## Mus musculus Aplp2 Amyloid beta precursor like protein 2

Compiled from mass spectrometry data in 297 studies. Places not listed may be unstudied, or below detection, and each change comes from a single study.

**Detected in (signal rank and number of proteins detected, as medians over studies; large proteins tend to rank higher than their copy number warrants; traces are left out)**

cerebrospinal fluid [rank 84 of 1100 (7 studies, 73 to 160)]
ML-1 cells [rank 440 of 7000 (1 study)]
urine [rank 440 of 2000 (1 study)]
E0771 cells [rank 1200 of 6000 (1 study)]
mini-oocytes [rank 1200 of 6000 (1 study)]
saliva [rank 880 of 2200 (1 study)]
Purkinje cells [rank 1000 of 2600 (1 study)]
cortical neurons [rank 1500 of 6000 (5 studies, 1100 to 2900)]
thalamus [rank 1900 of 8800 (1 study)]
liver sinusoidal endothelial cells [rank 1800 of 6500 (1 study)]
midbrain [rank 1600 of 5100 (1 study)]
bronchoalveolar lavage fluid [rank 730 of 1100 (1 study)]
subcutaneous adipose tissue [rank 2100 of 8700 (1 study)]
cultured hippocampal neurons [rank 1500 of 4400 (1 study)]
primary neurons [rank 2300 of 9200 (1 study)]
astrocytes [rank 1900 of 6200 (1 study)]
gonadal adipose tissue [rank 2000 of 6400 (1 study)]
cerebellum [rank 1900 of 5500 (9 studies, middle half 1600 to 2000)]
neural stem cells [rank 1600 of 4000 (1 study)]
podocytes [rank 2200 of 7400 (1 study)]
visceral adipose tissue [rank 2400 of 8700 (1 study)]
striatum [rank 2000 of 5700 (7 studies, 1400 to 3300)]
pancreatic cancer cells [rank 2300 of 7100 (1 study)]
mIMCD3 cells [rank 2000 of 5400 (1 study)]
corpus callosum [rank 2000 of 5100 (2 studies, 1500 to 2500)]
3T3-L1 adipocytes [rank 1500 of 3000 (1 study)]
B16-F10 cells [rank 2400 of 7400 (1 study)]
mixed forebrain culture [rank 1700 of 3300 (1 study)]
lung fibroblasts [rank 2400 of 7100 (1 study)]
cortical thymic epithelial cells [rank 1600 of 2900 (1 study)]
prefrontal cortex [rank 2200 of 5700 (2 studies, 2100 to 2300)]
cardiac endothelial cells [rank 1300 of 2100 (1 study)]
hippocampal neurons [rank 2500 of 7300 (2 studies, 2300 to 2700)]
cerebral microvessels [rank 1500 of 2300 (1 study)]
cerebral cortex [rank 2300 of 5600 (12 studies, middle half 2000 to 2600)]
blood plasma [rank 1500 of 2400 (1 study)]
testis [rank 2600 of 6600 (6 studies, 1300 to 4000)]
NIH-3T3 cells [rank 2600 of 6800 (1 study)]
frontal cortex [rank 2300 of 5400 (2 studies, 2000 to 2700)]
subcutaneous white adipose tissue [rank 2500 of 6100 (3 studies, 2400 to 4200)]
gonadal white adipocytes [rank 2800 of 7600 (1 study)]
pancreatic cancer organoids [rank 2300 of 5100 (1 study)]
brain [rank 2500 of 5800 (33 studies, middle half 1900 to 2800)]
retina [rank 2500 of 5300 (8 studies, middle half 2400 to 2900)]
glomeruli [rank 3400 of 9700 (1 study)]
hippocampus [rank 2500 of 5100 (24 studies, middle half 2000 to 2700)]
quadriceps muscle [rank 2000 of 3100 (1 study)]
left atrium [rank 2600 of 5500 (1 study)]
nucleus accumbens [rank 2600 of 5400 (1 study)]
dorsal root ganglion [rank 2900 of 6600 (2 studies, 1200 to 4700)]
neural retina [rank 2900 of 6200 (2 studies, 2600 to 3100)]
spinal cord [rank 2100 of 3300 (3 studies, 35 to 2700)]
cardiomyocytes [rank 2800 of 5800 (2 studies, 2600 to 3100)]
brown adipose tissue [rank 2700 of 5300 (6 studies, 1400 to 3600)]
Hepa 1-6 cells [rank 2900 of 6100 (2 studies, 780 to 5100)]
round spermatids [rank 2900 of 6100 (2 studies, 2800 to 3100)]
hypothalamus [rank 3000 of 6300 (5 studies, 1800 to 4000)]
right atrium [rank 2800 of 5500 (1 study)]
spinal cord neural stem cells [rank 2800 of 5400 (1 study)]
epididymal white adipose tissue [rank 2900 of 6100 (2 studies, 2700 to 3200)]
right ventricle [rank 2700 of 5000 (2 studies, 2500 to 2900)]
cortico-hippocampal neurons [rank 2300 of 3800 (1 study)]
heart left ventricle [rank 2500 of 4200 (1 study)]
brainstem [rank 2700 of 5000 (2 studies, 2000 to 3400)]
kidney glomerulus [rank 3600 of 8800 (1 study)]
forebrain [rank 3400 of 7600 (1 study)]
thoracic aorta [rank 3500 of 7900 (1 study)]
lung [rank 3200 of 6800 (10 studies, middle half 2400 to 3800)]
bone marrow [rank 3200 of 6200 (1 study)]
immortalized bone marrow-derived macrophages [rank 2800 of 4900 (1 study)]
large intestine [rank 3500 of 7300 (1 study)]
MutuDC cells [rank 2900 of 5200 (1 study)]
forebrain excitatory neurons [rank 2800 of 4700 (1 study)]
GT1-7 cells [rank 2500 of 3700 (1 study)]
Neuro-2a cells [rank 3500 of 7200 (2 studies, 2500 to 4600)]
sciatic nerve [rank 3000 of 5200 (2 studies, 2300 to 3700)]
left ventricle [rank 2900 of 4900 (3 studies, 2500 to 3100)]
hepatoma cells [rank 3900 of 8600 (1 study)]
hepatocytes [rank 3100 of 5300 (2 studies, 2400 to 3800)]
embryonic fibroblasts [rank 3500 of 6700 (11 studies, middle half 2700 to 3700)]
kidney [rank 3600 of 7100 (8 studies, middle half 3300 to 3900)]
spinal cord stem cell cultures [rank 3800 of 7700 (1 study)]
heart [rank 3100 of 5100 (10 studies, middle half 2900 to 3400)]
Hoxb8-derived macrophages [rank 2900 of 4300 (1 study)]
skeletal muscle [rank 3000 of 4600 (1 study)]
glomerulus [rank 3600 of 6300 (3 studies, 2900 to 3900)]
LM3 cells [rank 3500 of 5800 (1 study)]
adipose tissue [rank 3700 of 6500 (1 study)]
liver [rank 3700 of 6500 (12 studies, middle half 3000 to 4600)]
stomach [rank 4100 of 7700 (3 studies, 3900 to 4800)]
small intestine [rank 3900 of 6900 (1 study)]
ovary [rank 4000 of 6900 (2 studies, 3400 to 4500)]
peritoneal macrophages [rank 4000 of 6800 (1 study)]
bEnd.3 cells [rank 3500 of 5300 (2 studies, 3200 to 3800)]
bone marrow-derived macrophages [rank 4200 of 7100 (4 studies, 2700 to 5300)]
brain endothelial cells [rank 4000 of 6400 (2 studies, 3600 to 4400)]
embryonic stem cells [rank 4200 of 6800 (7 studies, 1800 to 5600)]
spleen [rank 4400 of 7500 (3 studies, 3800 to 6000)]
lung adenocarcinoma cells [rank 3800 of 5500 (1 study)]
CGR8 cells [rank 4000 of 6000 (1 study)]
bone marrow inflammatory monocytes [rank 4400 of 6700 (1 study)]
thymus [rank 4900 of 7900 (2 studies, 4800 to 5100)]
IMG microglial cells [rank 4900 of 7700 (2 studies, 4600 to 5200)]
colon epithelial cells [rank 4800 of 7300 (2 studies, 4700 to 4900)]
CD8+ T cells [rank 5100 of 7700 (1 study)]
embryo head [rank 5000 of 7400 (1 study)]
colon [rank 5200 of 7500 (1 study)]

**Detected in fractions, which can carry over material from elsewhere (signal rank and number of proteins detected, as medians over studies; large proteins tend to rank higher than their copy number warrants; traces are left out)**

primary neurons, secretome [rank 13 of 97 (1 study)]
prostate organoids, culture medium [rank 37 of 310 (1 study)]
MC3T3-E1 osteoblasts, extracellular vesicles [rank 60 of 650 (1 study)]
8661 pancreatic cancer cells, culture medium [rank 150 of 2600 (1 study)]
cerebrospinal fluid, depleted of abundant proteins [rank 51 of 220 (1 study)]
keratinocytes, culture medium [rank 67 of 330 (1 study)]
B16-F1R2 cells, extracellular vesicles [rank 150 of 1500 (1 study)]
reprogrammed hepatocytes, culture medium [rank 170 of 1700 (1 study)]
pancreatic cancer cell lines, culture medium [rank 110 of 650 (1 study)]
B16-F10 cells, extracellular vesicles [rank 170 of 1400 (2 studies, 150 to 190)]
pancreatic cancer cells, culture medium [rank 290 of 2800 (1 study)]
Renca cells, extracellular vesicles [rank 180 of 840 (1 study)]
E0771 LM2 cells, plasma membrane [rank 370 of 3300 (1 study)]
brain endothelial cells, culture medium [rank 300 of 2000 (1 study)]
9091 pancreatic cancer cells, culture medium [rank 420 of 2700 (1 study)]
B16-F1 cells, extracellular vesicles [rank 310 of 1500 (1 study)]
SCLC cells, extracellular vesicles [rank 420 of 2300 (1 study)]
MC38 cells, culture medium [rank 380 of 1800 (1 study)]
Engelbreth-Holm-Swarm sarcoma, extracellular matrix [rank 380 of 1600 (1 study)]
striatum synaptosomes, synaptosomes [rank 590 of 2500 (1 study)]
mesothelial cells, membranes [rank 980 of 6000 (1 study)]
dermal microvascular endothelial cells, extracellular vesicles [rank 730 of 3300 (1 study)]
cortical cultures, culture medium [rank 660 of 2500 (1 study)]
cancer-associated fibroblasts, culture medium [rank 890 of 3400 (1 study)]
striatum, synaptosomes [rank 1600 of 7800 (1 study)]
lung, nuclear extract [rank 1600 of 7400 (1 study)]
gonadal white adipocytes, culture medium [rank 1900 of 6900 (1 study)]
cerebral cortex, synaptosomes [rank 2200 of 8100 (1 study)]
hippocampus, synaptosomes [rank 2300 of 8100 (1 study)]
cerebral cortex, cytosol [rank 2400 of 8200 (1 study)]
cerebral cortex, synaptoneurosomes [rank 2600 of 8600 (1 study)]

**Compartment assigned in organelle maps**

plasma membrane [cortical neurons]

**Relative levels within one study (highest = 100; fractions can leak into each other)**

brain 100, kidney 55, liver 36
blastocyst 100, MII oocytes 57, 4-cell embryo 32, late 1-cell embryo 30, down to 8-cell embryo 21
brain 100, kidney 60, liver 56
brain 100, gonadal adipose tissue 76, lung 67, subcutaneous white adipose tissue 56, down to liver 21
fractions of 4T1 cells: motile vesicles 100, 2800 g pellet 86, blebbisomes 56, large extracellular vesicles 35, down to small extracellular vesicles 14

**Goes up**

low-quality vs standard-quality feeder layer, medium at 16 h — conditioned medium of lethally irradiated mouse 3T3-J2 fibroblast feeder cells — 1.8x (n=3)
activated vs naive — primary B cells from mouse lymph nodes — quantified only in Activated control (n=3)
Compound 27 Elovl1 inhibitor (5 days) vs vehicle — cytoplasmic fraction of bone marrow cells from INR leukemic mice co-cultured with bone marrow endothelial cells — 1.8x (n=3)
CD3/CD28 activation for 24 h vs non-stimulated, empty vector — primary CD4+ T cells from mice transduced with an empty vector — 2x (n=4)
CD3/CD28 activation for 48 h vs non-stimulated, empty vector — primary CD4+ T cells from mice transduced with an empty vector — 2.3x (n=4)
Dot1l knockout vs wild type — mouse CD8 T cells activated and expanded in culture for 8 days — 2.1x (n=4)
CD3/CD28 stimulation for 48 h vs not stimulated, Foxk1 knockout — CD8+ T cells from wild-type mice — quantified only in KO 48 h (n=4)
pexidartinib (PLX3397) microglia depletion vs untreated control — cerebrospinal fluid of 3-month-old C57BL/6J mice — 1.9x (n=9)
wild-type C. rodentium-attached cells (6 dpi) vs uninfected — EpCAM+ colonic epithelial cells sorted from distal colon of C57BL/6 mice — 1.3x (n=3)
ZNG1 mutant vs wild type, both with Beng50 — cultured mouse cells with mutant ZNG1 vs cultured mouse cells with wild-type ZNG1 — 3.6x (n=4)
CYLD-deficient vs wild-type, day 3 of reprogramming — mouse embryonic fibroblasts and early iPSC colonies during reprogramming with Yamanaka factors — 2.3x (n=3)
CYLD-deficient vs wild-type, day 4 of reprogramming — mouse embryonic fibroblasts and early iPSC colonies during reprogramming with Yamanaka factors — 2.4x (n=3)
Clpp knockout vs control, both with non-targeting siRNA — immortalized mouse embryonic fibroblasts — quantified only in CLPP KO (n=3)
Dmxl1 and Dmxl2 double knockout vs control sgRNA — conditioned Opti-MEM medium (secretome) of doxycycline-induced Cas9 mouse embryonic fibroblasts — 9.8x (n=5)
48 h vs 0 h — mouse embryonic stem cell-derived gastruloids — quantified only in 48 h (n=3)
6-AN/Cys@ZIF-8 (24 h) vs untreated — mouse Hepa1-6 hepatoma cells — 3.1x (n=4)
Slc6a6 (TauT) knockout vs wild type — Lin-negative leukemia stem cells sorted from spleens of leukemic mice — 1.9x (n=5)
hepatocyte Tsc1 knockout with RagA GTP vs wild type — livers of adult female mice after 24 h fasting — 1.3x (n=4)
hepatocyte-specific Atg7 knockout vs control — cytoplasmic fraction of livers from 3-month-old C57BL/6 mice — 2.3x
hepatocyte Atg7 knockout with p62 S351A vs control — cytoplasmic fraction of livers from 3-month-old C57BL/6 mice — 2x
osmotic stress (sucrose 450 mosm/L, 24 h) vs control medium, both mock transfected — mouse embryonic fibroblast (MEF) cells — 5.4x (n=5)
osmotic stress (sucrose 450 mosm/L, 24 h) vs control medium, both Bpgm knockdown — mouse embryonic fibroblast (MEF) cells — 5.7x (n=5)
tirapazamine-resistant subline (kept in 5 µM tirapazamine) vs parental line — mouse MH22a hepatoma cells — 1.4x (n=3)
APP NL-G-F knock-in vs wild type, 12 months old — CD11b-positive microglia isolated from cerebrum of mice — 1.8x (n=3)
bafilomycin A1 added to SBI-0206569 and SAR405 vs SBI-0206569 and SAR405 alone — mixed forebrain cultures from mouse — 1.8x (n=5)
postnatal day 5 vs day 2 — oocytes isolated from mouse ovaries — 2.5x (n=6)
Mfn2 knockout vs control, at 8 weeks — YFP-high sorted Purkinje neurons of mice — 1.6x (n=3)
p300/CBP double knockout (day 5) vs wild type — tibialis anterior skeletal muscle of adult mice — 1.7x (n=3)
zygotene vs leptotene spermatocytes — sorted male germ cells from mouse testis — 7.1x (n=3)
early pachytene vs zygotene spermatocytes — sorted male germ cells from mouse testis — 2.4x (n=3)

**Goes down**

trametinib plus nintedanib (3 days) vs untreated — secreted proteins in concentrated culture supernatant of mouse 9091 pancreatic cancer cells — 4.7x (n=3)
trametinib plus nintedanib (7 days) vs untreated — secreted proteins in concentrated culture supernatant of mouse 9091 pancreatic cancer cells — 3.7x (n=3)
Compound 27 Elovl1 inhibitor (7 days) vs vehicle — membrane fraction of bone marrow cells from INR leukemic mice co-cultured with bone marrow endothelial cells — 3.1x (n=3)
day 3 vs day 0 of reprogramming, wild-type — mouse embryonic fibroblasts and early iPSC colonies during reprogramming with Yamanaka factors — 3.1x (n=3)
200 nM halofuginone (5 h) vs untreated, in eIF2α S/S cells — mouse embryonic fibroblasts with wild-type eIF2α (S/S) — 1.9x (n=2)
200 nM halofuginone (5 h) vs untreated, in eIF2α A/A cells — mouse embryonic fibroblasts with non-phosphorylatable eIF2α (S51A, A/A) — 2.1x (n=2)
Lonp1 siRNA knockdown vs non-targeting siRNA, both in Clpp knockout cells — immortalized mouse embryonic fibroblasts — quantified only in CLPP KO (n=3)
CLPP siRNA vs non-targeting control siRNA — mouse embryonic fibroblasts — 3.1x (n=4)
1.5 mM IMT (48 h) vs untreated control — mouse embryonic fibroblasts — 4.1x (n=4)
4 weeks high-fat diet then 4 weeks chow vs 8 weeks regular chow — epididymal visceral white adipose tissue of mice — 3.8x (n=5)
medium from Atg7 knockout adipocytes vs medium from wild type adipocytes, both on high-fat diet — medium conditioned for 24 h by gonadal white adipose tissue adipocytes from high-fat-diet-fed mice — 2.7x (n=4)
LPS (24 h) vs untreated, in wild type cells — immortalized adult-derived mouse microglial (IMG) cells — 1.7x (n=3)
liver-specific Lonp1 knockout vs wild type — liver of mice — 1.6x (n=3)
LPS (100 ng/ml, 24 h) vs untrained — macrophages differentiated in culture from mouse Hoxb8 progenitors with M-CSF — 2.1x (n=4)
poly(I:C) (10 µg/ml, 24 h) vs untrained — macrophages differentiated in culture from mouse Hoxb8 progenitors with M-CSF — 2x (n=4)
low arginine vs normal arginine medium, both with DMSO — mouse MBEC4 brain microvascular endothelial cells — 1.6x (n=3)
EVs from cytokine-treated cells vs EVs from untreated cells — small extracellular vesicles secreted by mouse MIN6 beta cells — quantified only in control EVs (n=3)
postnatal day 15 vs day 10 — oocytes isolated from mouse ovaries — 2.2x (n=6)
postnatal day 21 vs day 15 — oocytes isolated from mouse ovaries — 1.5x (n=6)
BB94 vs DMSO — conditioned medium of cultured pancreatic cancer cells derived from KPCP mouse tumors — 4.9x (n=3)
24 h 2D culture of primary hepatocytes vs whole liver — primary hepatocytes isolated from liver of adult male C57BL/6NTac mice and 2D-cultured vs liver of adult male C57BL/6NTac mice — 2.8x (n=8)
AdipoR1 knockout vs wild type — neural retina of mice — quantified only in WT retina (n=6)
Pkp2 conditional knockout vs control — right ventricle of mice — 1.3x (n=5)
round spermatids vs late diplotene spermatocytes — sorted male germ cells from mouse testis — 1.6x (n=3)
4 weeks vs 1 week of age — spleen of C57BL/6J mice — 2.2x (n=10)

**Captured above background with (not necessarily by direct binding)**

TurboID pull-down vs general negative control — TurboID streptavidin pull-downs from mouse embryonic fibroblast cells — 2.7x (n=5)
anti-IgLON5 antibody-induced IgLON5 cluster proximity labeling vs control IgG labeling — primary hippocampal neurons from wild-type neonatal mice cultured to DIV12, biotinylated by antibody-guided proximity labeling — 4.2x (n=4)

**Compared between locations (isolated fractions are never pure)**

MoVes vs small EVs — extracellular vesicles from mouse 4T1 breast cancer cells — 8.1x higher (n=3)
MoVes vs large EVs — extracellular vesicles from mouse 4T1 breast cancer cells — 2.4x higher (n=3)
isolated brain endothelial cells vs full brain tissue — Mus musculus — 2.3x lower (n=4)
kidney vs brain — Mus musculus — 1.8x lower (n=2)
kidney vs brain — Mus musculus — 1.7x lower (n=2)
kidney vs liver, ZT4 — Mus musculus nuclear extract — 2.4x higher (n=3)
kidney vs liver, ZT7 — Mus musculus nuclear extract — 2.4x higher (n=3)
liver vs brain — Mus musculus — 2.8x lower (n=2)
liver vs brain — Mus musculus — 1.8x lower (n=2)
lung vs liver, ZT7 — Mus musculus nuclear extract — 6x higher (n=3)
lung vs liver, ZT10 — Mus musculus nuclear extract — 4.7x higher (n=3)

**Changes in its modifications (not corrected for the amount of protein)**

T289 O-GalNAc glycosylation (Q06335): Galnt3 knockout vs wild type — submandibular gland of six-month-old male mice — 1.5x lower (n=2)
T315 O-GalNAc glycosylation (Q06335): Galnt3 knockout vs wild type — submandibular gland of six-month-old male mice — 6.9x higher (n=2)